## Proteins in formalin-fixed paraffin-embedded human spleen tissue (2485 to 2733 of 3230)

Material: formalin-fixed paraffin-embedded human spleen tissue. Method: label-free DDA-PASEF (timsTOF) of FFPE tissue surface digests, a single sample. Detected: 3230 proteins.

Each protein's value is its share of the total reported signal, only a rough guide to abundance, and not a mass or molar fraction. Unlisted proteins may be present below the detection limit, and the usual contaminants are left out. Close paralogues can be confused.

| gene name | share (ppm) |
| --- | --- |
| EIF4EBP1 | 12 |
| UNC45A | 12 |
| MICALL1 | 12 |
| COG3 | 12 |
| FCGR2B | 12 |
| GAK | 12 |
| TMA16 | 12 |
| IGKV3D-11 | 12 |
| NMI | 12 |
| GIGYF2 | 12 |
| ANKRD44 | 12 |
| CPNE2 | 12 |
| FBLN1 | 12 |
| ACSS2 | 12 |
| ARHGEF17 | 12 |
| SCRIB | 12 |
| LUC7L | 12 |
| DHX16 | 12 |
| CIC | 12 |
| AGL | 12 |
| PDE3A | 12 |
| EIF5 | 12 |
| APOL2 | 12 |
| PSMC5 | 12 |
| PTPN7 | 12 |
| ZNF592 | 12 |
| PIR | 12 |
| ZGPAT | 12 |
| GIMAP5 | 12 |
| RAB2B | 12 |
| TRIP4 | 12 |
| CCDC47 | 12 |
| WASH6P | 12 |
| XRCC4 | 12 |
| SYNRG | 12 |
| SPECC1L | 12 |
| RELL1 | 11 |
| PSMB9 | 11 |
| PLOD1 | 11 |
| ITGAX | 11 |
| PCIF1 | 11 |
| CTBP2 | 11 |
| RPIA | 11 |
| NCBP1 | 11 |
| GRK5 | 11 |
| DPY30 | 11 |
| GTPBP4 | 11 |
| DNTTIP2 | 11 |
| RAB6B | 11 |
| HARS1 | 11 |
| AHSA1 | 11 |
| LSM3 | 11 |
| NOP16 | 11 |
| RBM33 | 11 |
| ARHGAP12 | 11 |
| ZZEF1 | 11 |
| SELPLG | 11 |
| ARPC1A | 11 |
| SP2 | 11 |
| GPHN | 11 |
| SNRPD3 | 11 |
| PAX5 | 11 |
| RBMXL1 | 11 |
| ACY1 | 11 |
| EPS8 | 11 |
| ZC3H11C | 11 |
| AP3B1 | 11 |
| QTRT1 | 11 |
| ALKBH5 | 11 |
| NIPBL | 11 |
| CUL5 | 11 |
| WDR5 | 11 |
| HIRA | 11 |
| FAM120A2P | 11 |
| PZP | 11 |
| CDK12 | 11 |
| ARF5 | 11 |
| CBR3 | 11 |
| ARF4 | 11 |
| GBP5 | 11 |
| NIFK | 11 |
| SF3B4 | 11 |
| ARPC5L | 11 |
| COPZ1 | 11 |
| RNASEH2A | 11 |
| HMG20A | 11 |
| ARHGEF6 | 11 |
| SHPK | 11 |
| BBX | 11 |
| SKIC3 | 11 |
| SNX6 | 11 |
| CRACD | 11 |
| M6PR | 11 |
| LAIR1 | 10 |
| WIPF2 | 10 |
| PRG4 | 10 |
| AP2A1 | 10 |
| RTCA | 10 |
| POFUT1 | 10 |
| SKIC8 | 10 |
| ISOC2 | 10 |
| SUCLG1 | 10 |
| QRICH1 | 10 |
| BORCS5 | 10 |
| MAP2K2 | 10 |
| ATP6V1G2 | 10 |
| HIBADH | 10 |
| USP7 | 10 |
| USP6NL | 10 |
| IWS1 | 10 |
| CUL4A | 10 |
| ERAP1 | 10 |
| H6PD | 10 |
| COL16A1 | 10 |
| SPR | 10 |
| LRG1 | 10 |
| GTF3C2 | 10 |
| PSMD13 | 10 |
| ECI1 | 10 |
| RGPD2 | 10 |
| TRIM22 | 10 |
| RUNX1 | 10 |
| PFDN1 | 10 |
| RGPD1 | 10 |
| TXLNA | 10 |
| WAPL | 10 |
| BUD31 | 10 |
| KPNA2 | 10 |
| EIF1B | 10 |
| KMT2D | 9.9 |
| DOCK8 | 9.9 |
| GOLGB1 | 9.9 |
| TBXAS1 | 9.9 |
| FCGRT | 9.9 |
| ATP13A1 | 9.9 |
| RIGI | 9.8 |
| GART | 9.8 |
| ACAA1 | 9.8 |
| RIOX1 | 9.8 |
| CASKIN2 | 9.8 |
| HLA-DRB1 | 9.8 |
| GGH | 9.8 |
| DNAJC3 | 9.8 |
| CLCC1 | 9.8 |
| PHF23 | 9.7 |
| EIF4G3 | 9.7 |
| SRCAP | 9.7 |
| ECHS1 | 9.7 |
| MAN1A1 | 9.7 |
| HDDC2 | 9.7 |
| MAPK13 | 9.7 |
| XPA | 9.7 |
| MICAL3 | 9.7 |
| WTAP | 9.7 |
| CHIT1 | 9.7 |
| SHMT1 | 9.6 |
| RAB12 | 9.6 |
| ARHGAP18 | 9.6 |
| MGAT1 | 9.6 |
| PSTPIP1 | 9.6 |
| DDX19A | 9.6 |
| CD38 | 9.6 |
| TMX2 | 9.6 |
| CARMIL2 | 9.6 |
| CAMK2D | 9.6 |
| SEPTIN10 | 9.6 |
| CCNT1 | 9.5 |
| DLD | 9.5 |
| TCF20 | 9.5 |
| C1S | 9.5 |
| CSNK2A2 | 9.4 |
| CDH11 | 9.4 |
| SAMD9 | 9.4 |
| KDM1A | 9.3 |
| CYRIA | 9.3 |
| UBFD1 | 9.3 |
| BDH2 | 9.3 |
| RPUSD2 | 9.3 |
| GALM | 9.3 |
| EXOC7 | 9.3 |
| RETREG2 | 9.2 |
| DNAJC5 | 9.2 |
| CDK13 | 9.2 |
| PHF2 | 9.2 |
| TDP1 | 9.1 |
| THOC7 | 9.1 |
| DUS3L | 9.1 |
| NEDD8 | 9.1 |
| NSL1 | 9.1 |
| PRAM1 | 9 |
| SP1 | 9 |
| CNOT1 | 9 |
| NFRKB | 9 |
| ECM1 | 9 |
| MGMT | 9 |
| PAPSS1 | 9 |
| PHAX | 9 |
| GALNT2 | 9 |
| SHMT2 | 9 |
| USP10 | 9 |
| SULT1A1 | 9 |
| AP3S1 | 9 |
| RABIF | 9 |
| FCHO2 | 9 |
| GHDC | 9 |
| SLC2A14 | 8.9 |
| CDKN1B | 8.9 |
| PAF1 | 8.9 |
| EIF2B4 | 8.9 |
| ATP2B2 | 8.9 |
| CC2D1B | 8.8 |
| IGLV1-47 | 8.8 |
| HPSE | 8.8 |
| GNAT3 | 8.7 |
| UBE2G1 | 8.7 |
| ASRGL1 | 8.7 |
| EPN2 | 8.7 |
| GADD45GIP1 | 8.6 |
| TJP2 | 8.6 |
| PIK3C3 | 8.6 |
| PSMC6 | 8.6 |
| SVIL | 8.6 |
| ZNRF2 | 8.6 |
| SBDS | 8.5 |
| ZNF593 | 8.5 |
| UFD1 | 8.5 |
| NUP54 | 8.5 |
| ATF7 | 8.5 |
| FAM177A1 | 8.5 |
| CUSTOS | 8.5 |
| GPSM3 | 8.5 |
| COL8A1 | 8.5 |
| TRUB1 | 8.5 |
| PAGR1 | 8.5 |
| FLYWCH2 | 8.5 |
| NCK2 | 8.5 |
| GNPDA1 | 8.5 |
| CWC15 | 8.5 |
| SCAF11 | 8.4 |
| IRF2BP1 | 8.4 |
| IDH2 | 8.4 |
| UBA5 | 8.3 |
| TINAGL1 | 8.3 |
| PFDN6 | 8.3 |
| CAMK1D | 8.3 |
| CAMK1 | 8.3 |
| AGO2 | 8.3 |
| VIPAS39 | 8.3 |
| HECTD1 | 8.3 |